**Zea mays LOC100194344 Large ribosomal subunit protein uL15/eL18 domain-containing protein**

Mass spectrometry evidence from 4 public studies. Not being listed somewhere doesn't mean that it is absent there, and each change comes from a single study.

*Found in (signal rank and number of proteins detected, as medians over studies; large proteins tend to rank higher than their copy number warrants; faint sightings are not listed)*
leaf  rank 150 of 1500 (3 studies, 150 to 450)
root  rank 320 of 1000 (2 studies, 140 to 500)
leaf (Zea mays with Bipolaris maydis)  rank 290 of 680 (1 study)

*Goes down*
water stress vs well-watered — leaves of drought-sensitive popcorn inbred line L61 (Zea mays var. everta) — 2.4x (n=3)
PEG osmotic stress vs control in tolerant line — leaves of popcorn maize seedlings of the osmotic-tolerant inbred line 1824-2 — 1.5x (n=3)